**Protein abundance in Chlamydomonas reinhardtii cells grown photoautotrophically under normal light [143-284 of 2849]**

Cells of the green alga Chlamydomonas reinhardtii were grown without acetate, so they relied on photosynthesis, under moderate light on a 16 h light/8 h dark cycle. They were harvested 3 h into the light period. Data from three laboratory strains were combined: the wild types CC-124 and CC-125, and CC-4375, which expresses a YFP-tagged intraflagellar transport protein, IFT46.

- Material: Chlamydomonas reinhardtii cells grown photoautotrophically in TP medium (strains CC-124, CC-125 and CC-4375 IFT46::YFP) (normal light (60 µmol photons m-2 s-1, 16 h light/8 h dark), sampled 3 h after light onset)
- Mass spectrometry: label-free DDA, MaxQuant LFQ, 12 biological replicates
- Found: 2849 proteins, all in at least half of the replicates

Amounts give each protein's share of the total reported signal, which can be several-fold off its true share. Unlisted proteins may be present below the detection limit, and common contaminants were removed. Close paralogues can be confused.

| symbol | protein | amount (%) | seen in |
| --- | --- | --- | --- |
| RPS25 | Cytosolic 80S ribosomal protein S25___(1 of 1) K02975 - small subunit ribosomal protein S25e (RP-S25e, RPS25) | 0.12 | 12/12 |
| RPS15 | Cytosolic 80S ribosomal protein S15___(1 of 1) K02958 - small subunit ribosomal protein S15e (RP-S15e, RPS15) | 0.12 | 12/12 |
| RPS7 | Cytosolic 80S ribosomal protein S7___(1 of 1) K02993 - small subunit ribosomal protein S7e (RP-S7e, RPS7) | 0.12 | 12/12 |
| RPL18A | Cytosolic 80S ribosomal protein L18a___(1 of 1) K02882 - large subunit ribosomal protein L18Ae (RP-L18Ae, RPL18A) | 0.12 | 12/12 |
| CHLREDRAFT_126059 | Small ribosomal subunit protein uS2 | 0.12 | 12/12 |
| FAP24 | Flagellar Associated Protein 24 | 0.12 | 12/12 |
| RPL6 | Cytosolic 80S ribosomal protein L6___(1 of 1) K02934 - large subunit ribosomal protein L6e (RP-L6e, RPL6) | 0.12 | 12/12 |
| RPS17 | Cytosolic 80S ribosomal protein S17___(1 of 1) K02962 - small subunit ribosomal protein S17e (RP-S17e, RPS17) | 0.12 | 12/12 |
| CHLRE_13g573351v5 | (1 of 1) K02960 - small subunit ribosomal protein S16e (RP-S16e, RPS16) | 0.12 | 12/12 |
| RPS26 | Cytosolic 80S ribosomal protein S26___(1 of 1) K02976 - small subunit ribosomal protein S26e (RP-S26e, RPS26) | 0.12 | 10/12 |
| FBP1 | Fructose-1,6-bisphosphatase___(1 of 1) PTHR30447//PTHR30447:SF0 - FRUCTOSE-1,6-BISPHOSPHATASE CLASS 2 // FRUCTOSE-1,6-BISPHOSPHATASE 1 CLASS 2-RELATED | 0.12 | 12/12 |
| CARB1 | Biotin carboxylase___(1 of 1) K01961 - acetyl-CoA carboxylase, biotin carboxylase subunit (accC) | 0.12 | 12/12 |
| CHLI1 | Magnesium chelatase subunit I, isoform 1___(1 of 2) PTHR32039//PTHR32039:SF9 - FAMILY NOT NAMED // MAGNESIUM-CHELATASE SUBUNIT CHLI-2, CHLOROPLASTIC | 0.12 | 12/12 |
| RPL22 | Cytosolic 80S ribosomal protein L22___(1 of 1) K02891 - large subunit ribosomal protein L22e (RP-L22e, RPL22) | 0.11 | 12/12 |
| EIF4A | Eukaryotic initiation factor 4A___(1 of 1) PTHR24031//PTHR24031:SF308 - RNA HELICASE // SUBFAMILY NOT NAMED | 0.11 | 12/12 |
| RPL21 | Cytosolic 80S ribosomal protein L21___(1 of 1) K02889 - large subunit ribosomal protein L21e (RP-L21e, RPL21) | 0.11 | 12/12 |
| CHLRE_13g573400v5 | //unknown protein// | 0.11 | 12/12 |
| CHLRE_10g433950v5 | (1 of 2) PTHR33222//PTHR33222:SF3 - FAMILY NOT NAMED // PROTEIN CURVATURE THYLAKOID 1C, CHLOROPLASTIC | 0.11 | 12/12 |
| RPL7A | Cytosolic 80S ribosomal protein L7a___(1 of 1) K02936 - large subunit ribosomal protein L7Ae (RP-L7Ae, RPL7A) | 0.11 | 12/12 |
| RPL34 | Cytosolic 80S ribosomal protein L34___(1 of 1) K02915 - large subunit ribosomal protein L34e (RP-L34e, RPL34) | 0.11 | 12/12 |
| CHLRE_48g761197v5 | (1 of 2) K02906 - large subunit ribosomal protein L3 (RP-L3, MRPL3, rplC) | 0.11 | 12/12 |
| RPL36 | Cytosolic 80S ribosomal protein L36___(1 of 1) K02920 - large subunit ribosomal protein L36e (RP-L36e, RPL36) | 0.11 | 12/12 |
| ACS3 | Acetyl-CoA synthetase/ligase___(1 of 3) K01895 - acetyl-CoA synthetase (ACSS, acs) | 0.11 | 12/12 |
| PRPL1 | Chloroplast ribosomal protein L1___(1 of 1) K02863 - large subunit ribosomal protein L1 (RP-L1, MRPL1, rplA) | 0.11 | 12/12 |
| RPL18 | Cytosolic 80S ribosomal protein L18___(1 of 1) K02883 - large subunit ribosomal protein L18e (RP-L18e, RPL18) | 0.11 | 12/12 |
| RPS5 | Cytosolic 80S ribosomal protein S5___(1 of 1) K02989 - small subunit ribosomal protein S5e (RP-S5e, RPS5) | 0.11 | 12/12 |
| PRPS16 | Chloroplast ribosomal protein S16___(1 of 1) K02959 - small subunit ribosomal protein S16 (RP-S16, MRPS16, rpsP) | 0.11 | 12/12 |
| RPS19 | Cytosolic 80S ribosomal protein S19___(1 of 1) K02966 - small subunit ribosomal protein S19e (RP-S19e, RPS19) | 0.11 | 12/12 |
| PRPL9 | Chloroplast ribosomal protein L9___(1 of 1) K02939 - large subunit ribosomal protein L9 (RP-L9, MRPL9, rplI) | 0.11 | 12/12 |
| MDY4 | Malate dehydrogenase 4___(1 of 3) K00026 - malate dehydrogenase (MDH2) | 0.11 | 12/12 |
| CHLRE_03g158900v5 | Dihydrolipoamide acetyltransferase component of pyruvate dehydrogenase complex | 0.11 | 12/12 |
| RPL11 | Cytosolic 80S ribosomal protein L11___(1 of 1) K02868 - large subunit ribosomal protein L11e (RP-L11e, RPL11) | 0.11 | 12/12 |
| FTSH2 |  | 0.1 | 12/12 |
| PSRP3 | Plastid-specific ribosomal protein 3___(1 of 1) K19032 - 30S ribosomal protein 3 (PSRP3) | 0.1 | 12/12 |
| RPL23A | Cytosolic 80S ribosomal protein L23a___(1 of 1) K02893 - large subunit ribosomal protein L23Ae (RP-L23Ae, RPL23A) | 0.1 | 12/12 |
| RPS2 | Cytosolic 80S ribosomal protein S2___(1 of 1) K02981 - small subunit ribosomal protein S2e (RP-S2e, RPS2) | 0.1 | 12/12 |
| CHLRE_02g093650v5 | (1 of 1) PTHR21496//PTHR21496:SF9 - FERREDOXIN-RELATED // SUBFAMILY NOT NAMED | 0.1 | 12/12 |
| CHLRE_09g394436v5 | (1 of 1) PF03030 - Inorganic H+ pyrophosphatase (H_PPase) | 0.1 | 12/12 |
| FAP355 | Histone-like Flagellar Associated protein___(1 of 1) PF00216 - Bacterial DNA-binding protein (Bac_DNA_binding) | 0.1 | 12/12 |
| FAP162 | Flagellar Associated Protein 162 | 0.099 | 12/12 |
| PRPS5 | Chloroplast Ribosomal Protein S5___(1 of 2) K02988 - small subunit ribosomal protein S5 (RP-S5, MRPS5, rpsE) | 0.099 | 12/12 |
| KAR1 | 3-oxoacy-[acyl-carrier-protein] reductase___(1 of 1) PTHR24322//PTHR24322:SF619 - FAMILY NOT NAMED // 3-OXOACYL-[ACYL-CARRIER-PROTEIN] REDUCTASE, CHLOROPLASTIC | 0.099 | 12/12 |
| FKB53 | Peptidyl-prolyl cis-trans isomerase, FKBP-type___(1 of 1) K14826 - FK506-binding nuclear protein | 0.098 | 10/12 |
| RPL17 | Cytosolic 80S ribosomal protein L17___(1 of 1) K02880 - large subunit ribosomal protein L17e (RP-L17e, RPL17) | 0.097 | 12/12 |
| RPL3 | Cytosolic 80S ribosomal protein L3___(1 of 1) K02925 - large subunit ribosomal protein L3e (RP-L3e, RPL3) | 0.097 | 12/12 |
| VDAC1 | Voltage-dependent anion-selective channel protein___(1 of 2) K15040 - voltage-dependent anion channel protein 2 (VDAC2) | 0.096 | 12/12 |
| KAS1 |  | 0.096 | 12/12 |
| FBP2 | Fructose-1,6-bisphosphatase___(1 of 1) K03841 - fructose-1,6-bisphosphatase I (FBP, fbp) | 0.095 | 12/12 |
| RPL8 | Cytosolic 80S ribosomal protein L8___(1 of 1) K02938 - large subunit ribosomal protein L8e (RP-L8e, RPL8) | 0.092 | 12/12 |
| FKB16-2 | Peptidyl-prolyl cis-trans isomerase, FKBP-type___(1 of 1) PTHR10516:SF281 - 12 KDA FK506-BINDING PROTEIN | 0.091 | 12/12 |
| GBP1 | G-strand telomere binding protein___(1 of 3) PTHR23003 - RNA RECOGNITION MOTIF RRM DOMAIN CONTAINING PROTEIN | 0.091 | 12/12 |
| NOP1 | Nucleolar protein, Component of C/D snoRNPs___(1 of 1) K14563 - rRNA 2-O-methyltransferase fibrillarin (NOP1, FBL) | 0.091 | 12/12 |
| CHLRE_01g050950v5 | (1 of 1) 1.3.1.83 - Geranylgeranyl diphosphate reductase / Geranylgeranyl reductase | 0.091 | 12/12 |
| PRPS20 | Chloroplast ribosomal protein S2___(1 of 1) K02968 - small subunit ribosomal protein S20 (RP-S20, rpsT) | 0.091 | 12/12 |
| CHLRE_11g467578v5 | (1 of 1) K02903 - large subunit ribosomal protein L28e (RP-L28e, RPL28) | 0.09 | 12/12 |
| RPL19 | Cytosolic 80S ribosomal protein L19___(1 of 1) K02885 - large subunit ribosomal protein L19e (RP-L19e, RPL19) | 0.09 | 12/12 |
| ICL1 | Isocitrate lyase___(1 of 1) 4.1.3.1 - Isocitrate lyase / Isocitritase | 0.09 | 11/12 |
| ASB1 | Anthranilate synthase, beta subunit___(1 of 1) K01658 - anthranilate synthase component II (trpG) | 0.089 | 7/12 |
| MCT1 | Malonyl-CoA:acyl-carrier-protein transacylase___(1 of 2) K00645 - fabD | 0.088 | 12/12 |
| AGS1 | Argininosuccinate synthase___(1 of 1) 6.3.4.5 - Argininosuccinate synthase / Citrulline--aspartate ligase | 0.088 | 12/12 |
| DLD2 | (1 of 1) PTHR22912//PTHR22912:SF142 - DISULFIDE OXIDOREDUCTASE // SUBFAMILY NOT NAMED | 0.088 | 12/12 |
| ppa1 | Soluble inorganic pyrophosphatase 1, chloroplastic | 0.087 | 12/12 |
| GLN1 | Glutamine synthetase___(1 of 2) PTHR20852:SF50 - GLUTAMINE SYNTHETASE CYTOSOLIC ISOZYME 1-1-RELATED | 0.086 | 12/12 |
| CMP1 | Carbamoyl phosphate synthase, large subunit___(1 of 1) K01955 - carbamoyl-phosphate synthase large subunit (carB, CPA2) | 0.086 | 12/12 |
| RPE1 |  | 0.085 | 12/12 |
| ACS1 | Acetyl-CoA synthetase/ligase___(1 of 3) K01895 - acetyl-CoA synthetase (ACSS, acs) | 0.085 | 7/12 |
| CHLRE_09g393358v5 | (1 of 1) K13199 - plasminogen activator inhibitor 1 RNA-binding protein (SERBP1) | 0.085 | 12/12 |
| THI1 | Thiamine thiazole synthase, chloroplastic | 0.084 | 12/12 |
| RPS29 | Cytosolic 80S ribosomal protein S29___(1 of 1) K02980 - small subunit ribosomal protein S29e (RP-S29e, RPS29) | 0.084 | 12/12 |
| rpl2 | Large ribosomal subunit protein uL2c | 0.084 | 12/12 |
| CHLRE_13g604650v5 | (1 of 1) PTHR10804//PTHR10804:SF11 - PROTEASE FAMILY M24 METHIONYL AMINOPEPTIDASE, AMINOPEPTIDASE P // PROLIFERATION-ASSOCIATED PROTEIN 2G4 | 0.084 | 12/12 |
| OMT2 | Oxoglutarate:malate antiporter___(1 of 2) PTHR10283:SF76 - DICARBOXYLATE TRANSPORTER 1, CHLOROPLASTIC | 0.084 | 11/12 |
| DNL6 | DNA ligase 6___(1 of 1) PTHR10459:SF44 - ANKYRIN REPEAT-CONTAINING PROTEIN | 0.083 | 11/12 |
| RB60 | Protein disulfide isomerase 1___(1 of 1) K09580 - protein disulfide-isomerase A1 (PDIA1, P4HB) | 0.083 | 12/12 |
| RPS11 | Cytosolic 80S ribosomal protein S11___(1 of 1) K02949 - small subunit ribosomal protein S11e (RP-S11e, RPS11) | 0.082 | 12/12 |
| CHLRE_04g222700v5 | Elongation Factor 3 and ABC transporter___(1 of 2) K03235 - elongation factor 3 (EF3, TEF3) | 0.082 | 12/12 |
| CYN38 | Peptidyl-prolyl cis-trans isomerase, cyclophilin-type___(1 of 1) PTHR11071:SF236 - PEPTIDYL-PROLYL CIS-TRANS ISOMERASE CYP38, CHLOROPLASTIC | 0.082 | 12/12 |
| RPS10 | Cytosolic 80S ribosomal protein S10___(1 of 1) K02947 - small subunit ribosomal protein S10e (RP-S10e, RPS10) | 0.08 | 12/12 |
| MAS1 | Malate synthase___(1 of 1) 2.3.3.9 - Malate synthase / Malic-condensing enzyme | 0.079 | 8/12 |
| rps3 | Small ribosomal subunit protein uS3c | 0.079 | 12/12 |
| PRPL29 | Putative chloroplast ribosomal protein L29 | 0.078 | 12/12 |
| PHO2 | Starch phosphorylase___(1 of 2) 2.4.1.1 - Glycogen phosphorylase / Polyphosphorylase | 0.078 | 12/12 |
| RPL35A | Cytosolic 80S ribosomal protein L35a___(1 of 1) K02917 - large subunit ribosomal protein L35Ae (RP-L35Ae, RPL35A) | 0.078 | 12/12 |
| GP1 | Vegetative cell wall protein gp1 | 0.077 | 12/12 |
| CAS1 | Rhodanese-like Ca-sensing receptor___(1 of 25) PF00581 - Rhodanese-like domain (Rhodanese) | 0.077 | 12/12 |
| PRPL17 | Chloroplast ribosomal protein L17___(1 of 1) PTHR14413//PTHR14413:SF17 - RIBOSOMAL PROTEIN L17 // SUBFAMILY NOT NAMED | 0.077 | 12/12 |
| RPL35 | Cytosolic 80S ribosomal protein L35___(1 of 1) K02918 - large subunit ribosomal protein L35e (RP-L35e, RPL35) | 0.076 | 12/12 |
| PRPL6 | Chloroplast ribosomal protein L6___(1 of 1) K02933 - large subunit ribosomal protein L6 (RP-L6, MRPL6, rplF) | 0.076 | 12/12 |
| NIP1 | NaCl-inducible protein | 0.076 | 12/12 |
| FAP340 | Flagellar Associated Protein 340___(1 of 1) PTHR11349:SF44 - NUCLEOSIDE DIPHOSPHATE KINASE II, CHLOROPLASTIC | 0.076 | 12/12 |
| atpE | ATP synthase epsilon chain, chloroplastic | 0.076 | 12/12 |
| DII4 | Actin | 0.075 | 12/12 |
| ASD1 | Aspartate semialdehyde dehydrogenase___(1 of 1) 1.2.1.11 - Aspartate-semialdehyde dehydrogenase / L-aspartate-beta-semialdehyde dehydrogenase | 0.075 | 12/12 |
| AAI1 | Acetohydroxy acid isomeroreductase___(1 of 1) 1.1.1.86 - Ketol-acid reductoisomerase (NADP(+)) / Dihydroxyisovalerate dehydrogenase (isomerizing) | 0.075 | 12/12 |
| CHLRE_03g199535v5 | low molecular mass early light-induced protein___(1 of 5) PTHR14154//PTHR14154:SF14 - UPF0041 BRAIN PROTEIN 44-RELATED // SUBFAMILY NOT NAMED | 0.074 | 12/12 |
| FMG2 | Flagella Membrane Glycoprotein 1B___(1 of 1) KOG1218 - Proteins containing Ca2+-binding EGF-like domains | 0.074 | 12/12 |
| FAP357 | Flagellar Asociated Protein 357___(1 of 1) K03626 - nascent polypeptide-associated complex subunit alpha (EGD2, NACA) | 0.073 | 12/12 |
| PGRL1 | Proton-gradient related-like___(1 of 1) PTHR31032//PTHR31032:SF1 - FAMILY NOT NAMED // PGR5-LIKE PROTEIN 1A, CHLOROPLASTIC-RELATED | 0.073 | 12/12 |
| MDY5 | NADP-Malate Dehydrogenase___(1 of 1) 1.1.1.82 | 0.072 | 12/12 |
| CHLRE_10g433600v5 | methylenetetrahydrofolate reductase (NADH) | 0.072 | 12/12 |
| UPT1 | UDP-Arabinosyl mutase. .___(1 of 1) 5.4.99.30 - UDP-arabinopyranose mutase | 0.07 | 12/12 |
| AAD1 | Acetohydroxyacid dehydratase___(1 of 1) 4.2.1.9 - Dihydroxy-acid dehydratase | 0.07 | 12/12 |
| EFG1 | Chloroplast elongation factor G___(1 of 1) K02355 - elongation factor G (fusA, GFM, EFG) | 0.07 | 12/12 |
| PRPL19 | Chloroplast ribosomal protein L19___(1 of 2) PTHR15680 - RIBOSOMAL PROTEIN L19 | 0.069 | 12/12 |
| PHC2 | Pherophorin-chlamydomonas homolog 2___(1 of 70) PF12499 - Pherophorin (DUF3707) | 0.069 | 12/12 |
| ATPVA1 | Vacuolar ATP synthase subunit A___(1 of 1) K02145 - V-type H+-transporting ATPase subunit A (ATPeV1A, ATP6A) | 0.069 | 12/12 |
| HSP90A | Heat shock protein 90A___(1 of 1) K04079 - molecular chaperone HtpG (htpG, HSP90A) | 0.069 | 12/12 |
| COPA1 | Alpha subunit of COP-I complex___(1 of 1) K05236 - coatomer protein complex, subunit alpha (xenin) (COPA) | 0.068 | 12/12 |
| FTSH1 |  | 0.068 | 12/12 |
| ASA1 | Mitochondrial F1F0 ATP synthase associated protein 1 | 0.067 | 12/12 |
| AGT1 | Alanine-glyoxylate transaminase___(1 of 2) K00830 - alanine-glyoxylate transaminase / serine-glyoxylate transaminase / serine-pyruvate transaminase (AGXT) | 0.067 | 12/12 |
| CPN60A | Chaperonin 60A___(1 of 1) PTHR11353:SF11 - CHAPERONIN 60 SUBUNIT ALPHA 1, CHLOROPLASTIC | 0.067 | 12/12 |
| RAN1 | Ran-like small GTPase___(1 of 1) K07936 - GTP-binding nuclear protein Ran (RAN) | 0.067 | 12/12 |
| rps2-1 | Small ribosomal subunit protein uS2c | 0.066 | 12/12 |
| TEF14 | Thylakoid lumenal protein___(1 of 1) PTHR35742//PTHR35742:SF1 - FAMILY NOT NAMED // THYLAKOID LUMENAL 16.5 KDA PROTEIN, CHLOROPLASTIC | 0.066 | 12/12 |
| COX90 | Mitochondrial cytochrome c oxidase subunit | 0.066 | 12/12 |
| MPC5 | Mitochondrial phosphate carrier protein___(1 of 1) K15102 - solute carrier family 25 (mitochondrial phosphate transporter), member 3 (SLC25A3, PHC, PIC) | 0.066 | 12/12 |
| RPI1 | Ribose-5-phosphate isomerase___(1 of 1) PTHR11934:SF7 - RIBOSE-5-PHOSPHATE ISOMERASE 1-RELATED | 0.066 | 12/12 |
| CPLD30 | Conserved in the Plant Lineage and Diatoms___(1 of 7) PTHR17130 - MITOCHONDRIAL OUTER MEMBRANE PROTEIN 25 | 0.066 | 12/12 |
| RPS27A | Cytosolic 80S ribosomal protein S27a___(1 of 1) PTHR10666//PTHR10666:SF137 - UBIQUITIN // UBIQUITIN-40S RIBOSOMAL PROTEIN S27A-3 | 0.066 | 12/12 |
| CLPD1 | ClpD chaperone, Hsp100 family___(1 of 1) K03696 - ATP-dependent Clp protease ATP-binding subunit ClpC (clpC) | 0.066 | 12/12 |
| PORA | Protochlorophyllide reductase, chloroplastic | 0.065 | 12/12 |
| GCST | Glycine cleavage system, T protein___(1 of 1) K00605 - aminomethyltransferase (gcvT, AMT) | 0.065 | 12/12 |
| HSP90C | Heat shock protein 90C___(1 of 1) PTHR11528//PTHR11528:SF54 - HEAT SHOCK PROTEIN 90 // ENDOPLASMIN-LIKE PROTEIN-RELATED | 0.064 | 12/12 |
| PSBP3 | PsbP-like protein of thylakoid lumen___(1 of 1) PTHR31407:SF4 - PSBP-LIKE PROTEIN 1, CHLOROPLASTIC | 0.064 | 12/12 |
| CAM1 | Calmodulin | 0.064 | 12/12 |
| APE2 | solute carrier family 35 protein___(1 of 1) PTHR11132//PTHR11132:SF31 - SOLUTE CARRIER FAMILY 35 // TRIOSE PHOSPHATE/PHOSPHATE TRANSLOCATOR TPT, CHLOROPLASTIC | 0.064 | 12/12 |
| atpI | ATP synthase subunit a, chloroplastic | 0.064 | 12/12 |
| CHLRE_03g146187v5 | (1 of 1) 1.2.1.38 - N-acetyl-gamma-glutamyl-phosphate reductase / NAGSA dehydrogenase | 0.063 | 12/12 |
| CYN19-2 | Cyclophilin___(1 of 4) K01802 - peptidylprolyl isomerase (E5.2.1.8) | 0.063 | 12/12 |
| ATP3 | Mitochondrial F1F0 ATP synthase, gamma subunit___(1 of 1) K02136 - F-type H+-transporting ATPase subunit gamma (ATPeF1G, ATP5C1, ATP3) | 0.062 | 12/12 |
| GCSP | Glycine cleavage system, P protein___(1 of 1) 1.4.4.2 | 0.062 | 12/12 |
| SHMT1 | Serine hydroxymethyltransferase___(1 of 1) PTHR11680:SF10 - SERINE HYDROXYMETHYLTRANSFERASE 1, MITOCHONDRIAL | 0.061 | 12/12 |
| THF1 | Chloroplast-localized protein similar to Arabidopsis Thylakoid Formation1___(1 of 1) PTHR34793:SF1 - PROTEIN THYLAKOID FORMATION 1, CHLOROPLASTIC | 0.061 | 12/12 |
| ASA2 | Mitochondrial F1F0 ATP synthase associated protein 2 | 0.06 | 12/12 |
| CHLRE_06g261450v5 | High mobility group protein___(1 of 1) K10802 - high mobility group protein B1 (HMGB1) | 0.06 | 7/12 |
| PBGD1 | Porphobilinogen deaminase___(1 of 2) 2.5.1.61 - Hydroxymethylbilane synthase / Uroporphyrinogen synthetase | 0.059 | 12/12 |
| rps12 | Small ribosomal subunit protein uS12c | 0.059 | 12/12 |
| rps2-2 | Putative ribosomal protein uS2-like | 0.059 | 12/12 |
| IDH3 | Isocitrate dehydrogenase, NADP-dependent___(1 of 1) 1.1.1.42 | 0.059 | 12/12 |
| MPPA2 | Mitochondrial processing peptidase alpha subunit and Complex III Core II subunit___(1 of 1) PTHR11851:SF120 - MITOCHONDRIAL-PROCESSING PEPTIDASE SUBUNIT ALPHA-2 | 0.059 | 12/12 |
| CMP2 | Carbamoyl phosphate synthase, small subunit___(1 of 1) K01956 - carbamoyl-phosphate synthase small subunit (carA, CPA1) | 0.059 | 12/12 |